== ERV2 – FAD-linked sulfhydryl oxidase ERV2 in Saccharomyces cerevisiae ==

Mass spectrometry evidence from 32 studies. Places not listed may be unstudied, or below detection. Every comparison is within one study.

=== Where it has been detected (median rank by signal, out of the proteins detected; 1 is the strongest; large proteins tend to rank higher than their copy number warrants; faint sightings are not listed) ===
- cultured cells  rank 2100 of 3900 (25 studies, middle half 1800 to 2400)

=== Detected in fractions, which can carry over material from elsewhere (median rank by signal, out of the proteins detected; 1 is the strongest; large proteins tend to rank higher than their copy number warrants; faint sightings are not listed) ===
- cultured cells, ER membranes, Rtn1 immunoisolation  rank 580 of 2300 (1 study)
- cultured cells, ER membranes, Elo3 immunoisolation  rank 590 of 2100 (1 study)

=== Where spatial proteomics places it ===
- endoplasmic reticulum  yeast cells
- Golgi apparatus (UniProt gives endoplasmic reticulum)  yeast cells

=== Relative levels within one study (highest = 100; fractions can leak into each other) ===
- fractions of cultured cells: 12,000 g pellet 100, 24,000 g pellet 100, 6,000 g pellet 60, 1,000 g pellet 47, down to cytosol 3

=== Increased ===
- tunicamycin (4 h) vs untreated — wild-type Saccharomyces cerevisiae cells grown in SCD medium — 1.6× (n=4)

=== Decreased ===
- spe1 deletion vs wild type, both under 6 h nitrogen starvation — Saccharomyces cerevisiae BY4741 yeast cells — 1.9× (n=4)
- desiccated and rehydrated soluble fraction vs total lysate — clarified lysate of Saccharomyces cerevisiae BY4742 cells from log-phase culture — 2.4× (n=3)

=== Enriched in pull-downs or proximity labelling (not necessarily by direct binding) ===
- His-Hsc82 pull-down vs untagged strain pull-down — cobalt-affinity pull-downs from UV-irradiated Saccharomyces cerevisiae W303 cells — quantified only in His-Hsc82 WT (n=3)
- Phb2-FLAG pull-down vs untagged wild-type control, LDS elution — anti-FLAG pull-downs from lysed mitochondria of Saccharomyces cerevisiae — 3× (n=3)

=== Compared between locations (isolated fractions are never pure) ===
- Elo3-isolated ER membranes vs whole cell lysate — Saccharomyces cerevisiae cells expressing Elo3 bait grown in SCD complete medium — 7.6× higher (n=3)
- Rtn1-isolated ER membranes vs whole cell lysate — Saccharomyces cerevisiae cells expressing Rtn1 bait grown in SCD complete medium — 7.2× higher (n=3)